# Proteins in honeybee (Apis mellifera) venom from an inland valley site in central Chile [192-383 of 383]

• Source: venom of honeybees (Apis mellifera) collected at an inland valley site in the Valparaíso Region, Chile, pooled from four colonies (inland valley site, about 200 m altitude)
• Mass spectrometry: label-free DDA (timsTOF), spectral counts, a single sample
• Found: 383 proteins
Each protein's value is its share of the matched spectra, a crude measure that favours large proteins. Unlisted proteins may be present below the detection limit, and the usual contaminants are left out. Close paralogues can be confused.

| gene | description | abundance (%) |
| --- | --- | --- |
| 409481 | ADP-ribosylation factor | 0.065 |
| 413631 | Vanin-like protein 1 | 0.065 |
| LOC726698 | Serine protease snake | 0.065 |
| LOC726421 | Membrane metallo-endopeptidase-like 1 isoform X2 | 0.065 |
| 409849 | Fasciclin-2 isoform X3 | 0.061 |
| LOC552077 | ER membrane protein complex subunit 1 | 0.061 |
| 551268 | phospholipase A1 | 0.061 |
| LOC412103 | Transport and Golgi organization protein 1 isoform X4 | 0.061 |
| 412543 | Uncharacterized protein LOC412543 isoform X1 | 0.061 |
| LOC409861 | Nucleoside diphosphate kinase | 0.058 |
| 409949 | Agrin | 0.058 |
| 412526 | Protein disulfide-isomerase A6 homolog | 0.058 |
| 409488 | Protein-L-isoaspartate O-methyltransferase | 0.054 |
| LOC552435 | alpha-1,2-Mannosidase | 0.054 |
| 724779 | Protein artichoke | 0.054 |
| LOC100577168 | Uncharacterized protein LOC100577168 | 0.054 |
| LOC726737 | Venom acid phosphatase Acph-1 | 0.054 |
| Mrjp4 | Major royal jelly protein 4 | 0.054 |
| 409709 | Glucosylceramidase | 0.054 |
| LOC552283 | glutathione transferase | 0.054 |
| 677677 | OBP18 | 0.054 |
| LOC406114 | Alpha-amylase | 0.054 |
| LOC100578311 | UMP-CMP kinase | 0.054 |
| LOC408826 | Dystroglycan 1 | 0.054 |
| 100577844 | Uncharacterized protein LOC100577844 isoform X1 | 0.054 |
| 413489 | Deoxyribonuclease-2-alpha | 0.054 |
| 413749 | Serine protease inhibitor 88Ea isoform X1 | 0.054 |
| LOC412536 | Leukocyte elastase inhibitor | 0.054 |
| LOC724421 | Fibrillin-2 | 0.051 |
| LOC409307 | Phospholipase A2 | 0.051 |
| LOC725078 | Uncharacterized protein LOC725078 isoform X1 | 0.051 |
| 727390 | Uncharacterized protein LOC727390 isoform X2 | 0.051 |
| LOC552141 | Beta-1,4-N-acetylgalactosaminyltransferase | 0.051 |
| 725498 | Protein mesh | 0.051 |
| 725260 | Uncharacterized protein LOC725260 | 0.051 |
| LOC552428 | Uncharacterized protein LOC552428 | 0.051 |
| 552068 | Protein phosphatase 1L isoform X2 | 0.048 |
| 727126 | Uncharacterized protein LOC727126 | 0.048 |
| 100577576 | Protein obstructor-E | 0.048 |
| 551780 | Uncharacterized protein CG3556 isoform X1 | 0.048 |
| 408426 | Lysosomal thioesterase PPT2 homolog isoform X1 | 0.048 |
| LOC552811 | Laccase-5 | 0.048 |
| 726733 | Cysteine-rich protein 1 | 0.048 |
| 552602 | Transmembrane emp24 domain-containing protein | 0.044 |
| 725813 | Uncharacterized protein LOC725813 | 0.044 |
| 410530 | Alkaline phosphatase | 0.044 |
| Q10416 | Hymenoptaecin | 0.041 |
| LOC725926 | Collagen alpha-1(IV) chain isoform X2 | 0.041 |
| LOC413579 | alpha-1,2-Mannosidase | 0.041 |
| 725882 | Uncharacterized protein LOC725882 | 0.041 |
| 551785 | 6-phosphogluconolactonase | 0.041 |
| LOC726429 | Uncharacterized protein LOC726429 | 0.041 |
| 726353 | Uncharacterized protein LOC726353 isoform X1 | 0.041 |
| 107965838 | Endoribonuclease | 0.037 |
| 551968 | Aldose reductase | 0.037 |
| LOC414002 | Uncharacterized protein LOC414002 | 0.037 |
| B2D0J4 | Venom dipeptidyl peptidase 4 | 0.037 |
| LOC726818 | Beta-hexosaminidase | 0.037 |
| LOC413987 | Polypeptide N-acetylgalactosaminyltransferase | 0.037 |
| LOC725287 | Sulfhydryl oxidase | 0.037 |
| LOC552018 | tRNA (guanine(26)-N(2))-dimethyltransferase | 0.037 |
| 412523 | Out at first protein | 0.037 |
| LOC409281 | Protein sel-1 homolog 1 | 0.037 |
| LOC411903 | Dyslexia-associated protein KIAA0319 | 0.037 |
| P85831 | Prohormone-4 | 0.034 |
| LOC552697 | Zinc transporter foi isoform X1 | 0.034 |
| LOC411864 | Chaoptin | 0.034 |
| 552645 | Mesencephalic astrocyte-derived neurotrophic factor homolog | 0.034 |
| CSP3 | Antennal-specific protein 3c | 0.034 |
| 409126 | Ras-related protein Rab-2 | 0.034 |
| LOC411344 | Fasciclin-1 isoform X4 | 0.034 |
| LOC552572 | Eukaryotic translation initiation factor 5A | 0.034 |
| Obp17 | OBP17 | 0.034 |
| 551749 | LARGE xylosyl- and glucuronyltransferase 1 | 0.031 |
| 102654987 | Ras-related protein Rab-1A | 0.031 |
| 409801 | Carboxylic ester hydrolase | 0.031 |
| LOC411417 | Uncharacterized protein LOC411417 isoform X2 | 0.031 |
| LOC410890 | Protein seele | 0.031 |
| LOC409366 | Integral membrane protein 2 | 0.027 |
| LOC552734 | Endoribonuclease | 0.027 |
| LOC552249 | Alpha-mannosidase | 0.027 |
| LOC413785 | peptidylprolyl isomerase | 0.027 |
| 100576174 | Uncharacterized protein LOC100576174 | 0.027 |
| 409774 | Proteoglycan Cow | 0.027 |
| LOC113218958 | Superoxide dismutase | 0.027 |
| 410122 | Glyceraldehyde-3-phosphate dehydrogenase | 0.027 |
| 102656890 | Thioredoxin domain-containing protein 17 | 0.027 |
| LOC411392 | Protein Red | 0.027 |
| LOC552459 | Glycine-rich cell wall structural protein 1 isoform X2 | 0.027 |
| LOC413012 | EH domain-containing protein 3 | 0.027 |
| 412393 | Cytosolic non-specific dipeptidase | 0.027 |
| 552722 | Glyoxalase domain-containing protein 4 | 0.027 |
| 551793 | Uncharacterized protein LOC551793 isoform X1 | 0.027 |
| LOC100578816 | Uncharacterized protein LOC100578816 | 0.024 |
| LOC726872 | LDLR chaperone boca | 0.024 |
| LOC412231 | Trans-1,2-dihydrobenzene-1,2-diol dehydrogenase | 0.024 |
| Obp16 | Odorant binding protein 16 precursor | 0.024 |
| LOC725591 | Protein crumbs isoform X2 | 0.024 |
| LOC724890 | Laccase-1 | 0.024 |
| 411576 | Phosphoglycerate kinase | 0.024 |
| 552627 | Cuticular protein 1 precursor | 0.024 |
| 724386 | NPC intracellular cholesterol transporter 2 | 0.024 |
| 413167 | Melanotransferrin | 0.024 |
| 726495 | Protein D2 | 0.024 |
| LOC107964964 | Uncharacterized protein LOC107964964 | 0.024 |
| LOC726552 | Ubiquitin-like protein NEDD8 | 0.024 |
| 411542 | Signal recognition particle receptor subunit alpha homolog | 0.024 |
| LOC408953 | Peroxidase isoform X3 | 0.024 |
| LOC725899 | Alpha-galactosidase | 0.024 |
| 413478 | Spermine oxidase | 0.024 |
| 724477 | Vitamin K-dependent protein C isoform X1 | 0.02 |
| LOC413569 | protein-tyrosine-phosphatase | 0.02 |
| LOC552588 | Lipase 1 isoform X3 | 0.02 |
| 552115 | peptidylprolyl isomerase | 0.02 |
| LOC107963996 | Leucine-rich repeat-containing protein 70 | 0.02 |
| LOC551589 | Hexosyltransferase | 0.02 |
| 413854 | protein xylosyltransferase | 0.02 |
| 551250 | Microsomal triglyceride transfer protein large subunit | 0.02 |
| 411622 | Uncharacterized protein LOC411622 | 0.02 |
| LOC725883 | Guanine nucleotide-binding protein subunit gamma-1 | 0.02 |
| LOC409826 | Proteoglycan 4 isoform X2 | 0.02 |
| LOC413792 | Nucleoprotein TPR isoform X1 | 0.02 |
| LOC724993 | Uncharacterized protein LOC724993 | 0.02 |
| LOC552020 | Neuromodulin isoform X1 | 0.02 |
| LOC409298 | Formylglycine-generating enzyme | 0.02 |
| P17722 | Defensin-1 | 0.02 |
| LOC408568 | Peptidyl-alpha-hydroxyglycine alpha-amidating lyase 1 isoform X4 | 0.02 |
| 409910 | Ras-like GTP-binding protein Rho1 isoform X1 | 0.02 |
| LOC552798 | Sodium-coupled neutral amino acid transporter 10 isoform X1 | 0.017 |
| LOC550785 | Fructose-bisphosphate aldolase | 0.017 |
| Hsp90 | Heat shock protein 83 | 0.017 |
| LOC724736 | Semaphorin-1A isoform X1 | 0.017 |
| 410380 | Neprilysin-2 isoform X2 | 0.017 |
| 409451 | Thioredoxin | 0.017 |
| 409167 | Translation elongation factor 2 isoform X1 | 0.017 |
| 551227 | Myb-like protein I isoform X2 | 0.017 |
| LOC409533 | Annexin | 0.017 |
| 551350 | Myotrophin | 0.017 |
| 100576467 | 14 kDa phosphohistidine phosphatase | 0.017 |
| LOC726966 | Angiotensin-converting enzyme | 0.017 |
| LOC413980 | CD109 antigen | 0.017 |
| LOC552154 | Uncharacterized protein LOC552154 | 0.017 |
| 411317 | Uncharacterized protein LOC411317 precursor | 0.014 |
| LOC551688 | Band 7 protein AGAP004871 isoform X4 | 0.014 |
| Hex70b | Hexamerin 70b | 0.014 |
| LOC727116 | Uncharacterized protein LOC727116 | 0.014 |
| LOC725848 | Uncharacterized protein LOC725848 | 0.014 |
| 412886 | Tubulin alpha chain | 0.014 |
| LOC725552 | DNA-directed RNA polymerase subunit | 0.014 |
| LOC411014 | Malate dehydrogenase | 0.014 |
| LOC409954 | thioredoxin-dependent peroxiredoxin | 0.014 |
| LOC412835 | Nucleoporin NUP35 | 0.014 |
| LOC100576326 | Phenoloxidase-activating factor 2 isoform X1 | 0.014 |
| LOC411607 | 4a-hydroxytetrahydrobiopterin dehydratase | 0.014 |
| LOC551012 | Cation-independent mannose-6-phosphate receptor isoform X1 | 0.014 |
| 411765 | Rab GDP dissociation inhibitor | 0.014 |
| LOC100577163 | Insulin-like growth factor-binding protein complex acid labile subunit | 0.014 |
| 411832 | Translationally-controlled tumor protein homolog | 0.014 |
| LOC725154 | Serine protease snake isoform X1 | 0.014 |
| LOC410369 | receptor protein-tyrosine kinase | 0.014 |
| LOC409026 | Transmembrane emp24 domain-containing protein bai | 0.014 |
| 408951 | 14-3-3 protein epsilon | 0.014 |
| LOC409714 | protein-tyrosine-phosphatase | 0.014 |
| LOC409278 | Apolipoprotein D | 0.014 |
| LOC412432 | Uncharacterized protein LOC412432 isoform X1 | 0.01 |
| 551211 | Elongation factor 1-gamma | 0.01 |
| LOC552229 | Carboxylic ester hydrolase | 0.01 |
| LOC412795 | Cadherin-99C isoform X2 | 0.01 |
| LOC410470 | Polypeptide N-acetylgalactosaminyltransferase | 0.01 |
| 408572 | Transgelin | 0.01 |
| 725230 | Histone H4 | 0.01 |
| LOC727622 | Aspartate aminotransferase | 0.01 |
| LOC107964911 | CRISP/Allergen/PR-1 | 0.01 |
| 410121 | Thioredoxin domain-containing protein 11 | 0.01 |
| 408608 | Uncharacterized protein LOC408608 | 0.01 |
| 552051 | Dolichyl-diphosphooligosaccharide--protein glycosyltransferase 48 kDa subunit | 0.01 |
| LOC100577764 | small monomeric GTPase | 0.01 |
| LOC724899 | Lysozyme | 0.01 |
| LOC408557 | Thioredoxin domain-containing protein 5 homolog | 0.01 |
| LOC551844 | Stromal cell-derived factor 2-like protein 1 | 0.01 |
| 412670 | phosphoserine transaminase | 0.01 |
| 551031 | Uncharacterized protein LOC551031 | 0.01 |
| LOC409257 | Uncharacterized protein LOC409257 isoform X1 | 0.01 |
| 100302106 | Uncharacterized protein LOC100302106 | 0.01 |
| LOC551276 | Isocitrate dehydrogenase | 0.01 |
| 725138 | Copper transport protein ATOX1 | 0.01 |
| 411272 | Acyl-CoA-binding protein | 0.01 |
| 409728 | 40S ribosomal protein S5 | 0.01 |
| 409265 | Dolichyl-diphosphooligosaccharide--protein glycosyltransferase subunit STT3A | 0.01 |
| LOC552636 | Dipeptidase | 0.01 |
| 100578232 | Notch homolog 2 N-terminal-like protein | 0.01 |
| LOC102656354 | Uncharacterized protein LOC102656354 | 0.01 |